PNISR – Arginine/serine-rich protein PNISR in Homo sapiens (entries 1 to 186 of 372)

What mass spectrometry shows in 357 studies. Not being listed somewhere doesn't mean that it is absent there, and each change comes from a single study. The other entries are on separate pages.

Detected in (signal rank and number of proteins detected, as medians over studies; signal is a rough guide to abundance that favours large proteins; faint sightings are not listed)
* A673 cells | no. 970 of 6300 (1 study)
* HEK293T cells (Homo sapiens with Severe acute respiratory syndrome coronavirus 2) | no. 1100 of 5200 (1 study)
* iPSC-derived retinal pigment epithelium | no. 1500 of 7600 (1 study)
* embryoid bodies | no. 1500 of 7200 (1 study)
* embryonic stem cells | no. 1800 of 9000 (3 studies, 1200 to 3900)
* DKFZ-BT66 cells | no. 1700 of 5700 (1 study)
* lymphoma cell lines | no. 2100 of 9100 (1 study)
* T2 cells | no. 1600 of 4700 (1 study)
* Flp-In T-REx 293 cells | no. 2300 of 8300 (1 study)
* neurons | no. 1900 of 5800 (1 study)
* double-positive cells | no. 1900 of 5800 (1 study)
* BeWo b30 cells | no. 1700 of 4000 (1 study)
* MDA-MB-468 cells | no. 2900 of 11000 (1 study)
* trophectoderm-like cells | no. 2600 of 8600 (1 study)
* A2780 cells | no. 2400 of 7300 (3 studies, 1800 to 3300)
* DKFZ-BT40 cells | no. 2200 of 5600 (1 study)
* urothelial cells | no. 2600 of 7500 (1 study)
* RC-K8 cells | no. 2700 of 7800 (1 study)
* iPSC-derived neural cells | no. 2800 of 8300 (1 study)
* urothelial cells (Homo sapiens with BK polyomavirus) | no. 2700 of 7500 (1 study)
* 2-cell embryo | no. 2500 of 6100 (1 study)
* germinal vesicle oocytes | no. 2500 of 6000 (1 study)
* LP-1 cells | no. 2900 of 8100 (1 study)
* IMR-90 cells | no. 3000 of 8500 (1 study)
* LS180 cells | no. 3400 of 11000 (1 study)
* LM2 cells | no. 2800 of 7400 (1 study)
* Flp-In 293 cells | no. 2900 of 7700 (1 study)
* A549 cells (Homo sapiens with Simian adenovirus Y25 with Severe acute respiratory syndrome coronavirus 2) | no. 2700 of 6400 (1 study)
* telencephalic organoids | no. 2600 of 5900 (1 study)
* VL-17A cells | no. 2600 of 6100 (1 study)
* CD34+ hematopoietic stem/progenitor cells | no. 2800 of 7000 (1 study)
* KBM-7 cells | no. 3000 of 7500 (1 study)
* iPSC-derived midbrain progenitor cells | no. 2800 of 6700 (1 study)
* TIG-3 cells | no. 2800 of 6700 (1 study)
* neural stem cells | no. 3200 of 8400 (2 studies, 2400 to 4000)
* induced pluripotent stem cells | no. 3100 of 7700 (8 studies, middle half 2700 to 4000)
* HEK293T cells | no. 3000 of 7200 (19 studies, middle half 2300 to 4200)
* U1 cells (Homo sapiens with Human immunodeficiency virus 1) | no. 2900 of 6400 (1 study)
* renal proximal tubular epithelial cells (Homo sapiens with BK polyomavirus) | no. 3100 of 7500 (1 study)
* HCT-15 cells | no. 2800 of 5900 (2 studies, 2100 to 3500)
* THP-1 macrophages (Homo sapiens with Vaccinia virus) | no. 3100 of 7200 (1 study)
* Hs 578T cells | no. 2700 of 5600 (2 studies, 2200 to 3200)
* K562 cells | no. 3000 of 7000 (15 studies, middle half 2700 to 3400)
* imBMEP-A cells | no. 2200 of 3500 (1 study)
* renal proximal tubular epithelial cells | no. 3200 of 7500 (1 study)
* HFFF-TERT fibroblasts (Homo sapiens with human cytomegalovirus) | no. 3100 of 7300 (1 study)
* MEL202 R625G-DEG cells | no. 3300 of 7900 (1 study)
* KM12 cells | no. 2700 of 5500 (2 studies, 2100 to 3400)
* kidney tubular epithelial cells | no. 3600 of 9200 (1 study)
* U937 cells | no. 2800 of 5800 (5 studies, 2300 to 3900)
* pericytes (Homo sapiens with Human immunodeficiency virus 1 with Severe acute respiratory syndrome coronavirus 2) | no. 3000 of 6500 (1 study)
* colon cancer cells | no. 2900 of 6100 (1 study)
* THP-1 cells | no. 2900 of 6100 (8 studies, middle half 2800 to 3600)
* RKO cells | no. 3200 of 7100 (4 studies, 2600 to 5100)
* iPSC-derived neuronal cells | no. 3300 of 7600 (1 study)
* MCF7 and T47D cells | no. 3300 of 7400 (1 study)
* SW1990 cells | no. 3200 of 7000 (1 study)
* HAP1 cells | no. 3200 of 7100 (8 studies, middle half 3100 to 3500)
* BT-549 cells | no. 3200 of 7000 (3 studies, 2200 to 3800)
* pericytes (Homo sapiens with Severe acute respiratory syndrome coronavirus 2) | no. 3100 of 6500 (1 study)
* ovarian clear cell carcinoma cells | no. 3000 of 6100 (1 study)
* neural progenitor cells | no. 3300 of 7300 (3 studies, 2200 to 3300)
* T cells | no. 2400 of 3700 (1 study)
* mammary xenograft tumor (Homo sapiens with Mus musculus) | no. 3500 of 8100 (1 study)
* skeletal muscle | no. 2800 of 5100 (1 study)
* T-ALL cells | no. 3400 of 7500 (1 study)
* 1BR3-hTERT cells | no. 3400 of 7400 (1 study)
* SNU-423 cells | no. 3200 of 6600 (1 study)
* choroid plexus organoids | no. 3100 of 6300 (1 study)
* SNU-C5 cells (Homo sapiens with Escherichia coli) | no. 3800 of 9100 (1 study)
* SNU-C5 cells | no. 3500 of 8000 (1 study)
* foreskin fibroblasts | no. 3400 of 7200 (1 study)
* N/TERT-1 keratinocytes | no. 3300 of 6900 (1 study)
* GSC456 glioblastoma stem cells | no. 3400 of 7000 (1 study)
* proximal tubular epithelial cells | no. 3200 of 6400 (1 study)
* HFFF2 cells (Homo sapiens with Human betaherpesvirus 5) | no. 3400 of 6800 (1 study)
* A431 cells | no. 3600 of 8000 (2 studies, 2100 to 5200)
* SEM cells | no. 3700 of 8100 (1 study)
* NALM-6 cells | no. 3700 of 8100 (1 study)
* HT-1080 cells | no. 3800 of 8500 (2 studies, 3000 to 4600)
* DAOY cells | no. 3500 of 7000 (1 study)
* JJN-3 cells | no. 3800 of 8400 (1 study)
* AML cells | no. 3300 of 6200 (2 studies, 2800 to 3800)
* MOLT-4 cells | no. 3100 of 5600 (2 studies, 2700 to 3600)
* pericytes | no. 3400 of 6500 (1 study)
* HEK293 cells | no. 3600 of 7200 (22 studies, middle half 2600 to 4200)
* T-REx-293 cells | no. 4000 of 8900 (1 study)
* iPSC-derived neurons | no. 3500 of 6900 (3 studies, 2700 to 4700)
* fibroblasts (Homo sapiens with Murine respirovirus) | no. 3600 of 7300 (1 study)
* skin | no. 3100 of 5200 (1 study)
* iPSC-derived cardiomyocytes | no. 4000 of 8600 (2 studies, 3700 to 4200)
* Kasumi-1 cells | no. 2800 of 4500 (2 studies, 1800 to 3900)
* SH-SY5Y cells | no. 3800 of 8000 (10 studies, middle half 3600 to 4400)
* THP-1 macrophages | no. 3400 of 6300 (2 studies, 3000 to 3800)
* pluripotent stem cells | no. 3200 of 5600 (1 study)
* OPM-2 cells | no. 3800 of 8100 (1 study)
* naive pluripotent stem cells | no. 2800 of 4300 (1 study)
* Hep3B2.1-7 cells | no. 3500 of 6600 (1 study)
* MDA-MB-231 cells | no. 3700 of 7300 (6 studies, 2700 to 6100)
* NB1 cells | no. 3900 of 8300 (2 studies, 3500 to 4300)
* SUM159PT cells | no. 3600 of 6800 (2 studies, 3300 to 3800)
* PANC-1 cells | no. 3800 of 7800 (3 studies, 3600 to 4600)
* MIA PaCa-2 cells | no. 3600 of 6800 (5 studies, 2300 to 4500)
* NT2-D1 cells | no. 3000 of 4800 (1 study)
* tumor | no. 3400 of 6200 (1 study)
* colon organoids | no. 3800 of 7500 (1 study)
* A375 cells | no. 3900 of 8000 (5 studies, 2000 to 4500)
* HMy2.C1R cells | no. 3900 of 7700 (1 study)
* SK-MEL-28 cells | no. 4600 of 11000 (1 study)
* T47D cells | no. 3400 of 5800 (2 studies, 2600 to 4200)
* UT-7 cells | no. 3400 of 5900 (1 study)
* KCNR cells | no. 4100 of 8700 (1 study)
* OCI-AML2 cells | no. 3200 of 5200 (2 studies, 2600 to 3800)
* HLE-B3 cells | no. 3000 of 4600 (1 study)
* cancer cell lines | no. 3700 of 6900 (2 studies, 3000 to 4400)
* MAST109 cells | no. 4200 of 8700 (1 study)
* SKM-1 cells | no. 3500 of 6000 (1 study)
* HCT116 cells | no. 3700 of 6900 (14 studies, middle half 3200 to 4300)
* induced neurons | no. 3700 of 6700 (2 studies, 3500 to 3900)
* PL-21 cells | no. 3400 of 5700 (1 study)
* iPSC-derived cardioids | no. 3000 of 4600 (1 study)
* HFFF2 cells | no. 3700 of 6700 (1 study)
* PLB-985 cells | no. 3500 of 5900 (1 study)
* SW620 cells | no. 3800 of 7200 (2 studies, 3500 to 4100)
* MCF10A cells | no. 4100 of 8400 (2 studies, 3500 to 4800)
* A549-ACE2 cells (Homo sapiens with Severe acute respiratory syndrome coronavirus 2) | no. 3600 of 6300 (1 study)
* Calu-3 cells (Homo sapiens with Severe acute respiratory syndrome coronavirus 2) | no. 4000 of 7400 (2 studies, 3600 to 4300)
* brain endothelial cells | no. 4300 of 8500 (1 study)
* stem cell-derived cerebral organoids | no. 3400 of 5600 (1 study)
* HFFF-TERT fibroblasts (Homo sapiens with Human betaherpesvirus 5) | no. 4100 of 7800 (1 study)
* MCF7 cells | no. 4100 of 7800 (7 studies, 2300 to 5600)
* SW480 cells | no. 4300 of 8500 (2 studies, 3700 to 4900)
* 22Rv1 cells | no. 3900 of 7000 (2 studies)
* naive T cells | no. 3400 of 5400 (1 study)
* MEG-01 cells | no. 4000 of 7400 (1 study)
* fibroblasts | no. 4000 of 7500 (2 studies, 3700 to 4400)
* A549-ACE2 cells | no. 3700 of 6300 (1 study)
* lung | no. 4600 of 9800 (2 studies, 4500 to 4700)
* THP-1 cells (Homo sapiens with Semliki Forest virus) | no. 3300 of 4900 (1 study)
* MOLM-13 cells | no. 4100 of 7600 (2 studies, 3900 to 4300)
* Mast97 cells | no. 4400 of 8700 (1 study)
* BT-20 cells | no. 4300 of 8100 (1 study)
* SK-N-BE(2) cells | no. 3700 of 6000 (1 study)
* 293T cells | no. 4100 of 7600 (1 study)
* MM.1S cells | no. 3900 of 6800 (5 studies, 2300 to 4400)
* memory T cells | no. 3500 of 5500 (1 study)
* ES-2 cells | no. 3300 of 4800 (1 study)
* 293T cells (Homo sapiens with Severe acute respiratory syndrome coronavirus 2) | no. 4200 of 7600 (1 study)
* Merkel cell carcinoma xenograft tumor (Homo sapiens with Mus musculus) | no. 5000 of 11000 (1 study)
* peripheral blood mononuclear cells | no. 3800 of 6300 (3 studies, 3500 to 4600)
* Ishikawa cells | no. 4000 of 6800 (1 study)
* Mono-Mac-6 cells | no. 3700 of 6000 (1 study)
* ARPE-19 cells | no. 4400 of 8300 (1 study)
* A549 cells (Homo sapiens with Influenza A virus) | no. 4500 of 8800 (2 studies, 3900 to 5200)
* cultured breast cell line | no. 4000 of 6900 (1 study)
* Calu-3 cells | no. 4200 of 7400 (1 study)
* MM6 cells | no. 3700 of 5900 (1 study)
* HT-29 cells | no. 4400 of 8300 (4 studies, 2300 to 5000)
* aortic endothelial cells | no. 4500 of 8600 (1 study)
* DLD-1 cells | no. 4700 of 9300 (2 studies, 4000 to 5500)
* Jurkat cells | no. 4200 of 7100 (8 studies, middle half 3900 to 4400)
* NCI-H929 cells | no. 4500 of 8500 (1 study)
* NCI-H1568 cells | no. 4200 of 7200 (1 study)
* TEX cells | no. 4100 of 6800 (1 study)
* QBI-293 cells | no. 4100 of 7000 (1 study)
* lung endothelial cells | no. 4600 of 8500 (1 study)
* UM-UC-3 cells | no. 3600 of 5200 (1 study)
* cultured cancer cells | no. 4500 of 8300 (1 study)
* blastocyst | no. 3800 of 5800 (1 study)
* soleus muscle | no. 3800 of 5800 (1 study)
* iPSC-derived cardiac cells | no. 4100 of 6800 (1 study)
* EOL-1 cells | no. 3800 of 5900 (1 study)
* mesenchymal stem cells | no. 4100 of 6900 (2 studies, 4000 to 4200)
* SIG-M5 cells | no. 3800 of 5800 (1 study)
* MFM223 and MDA-MB-231 cells | no. 4200 of 6900 (1 study)
* KG-1a cells | no. 3900 of 6000 (1 study)
* HEK293 Flp-In cells | no. 4600 of 8400 (1 study)
* KM12L4a cells | no. 3800 of 5600 (1 study)
* HepG2 cells | no. 4400 of 7800 (10 studies, middle half 4100 to 4700)
* MV4-11 cells | no. 4300 of 7400 (3 studies, 3700 to 5200)
* Caco-2 cells (Homo sapiens with Severe acute respiratory syndrome coronavirus 2) | no. 4400 of 7400 (1 study)
* U2OS cells | no. 4500 of 8000 (5 studies, 3100 to 5800)
* K029A cells | no. 4200 of 6600 (1 study)
* Caco-2 cells | no. 4300 of 7100 (2 studies)
* fibroblasts (Homo sapiens with human cytomegalovirus) | no. 4200 of 6600 (1 study)
* kidney endothelial cells | no. 4700 of 8500 (1 study)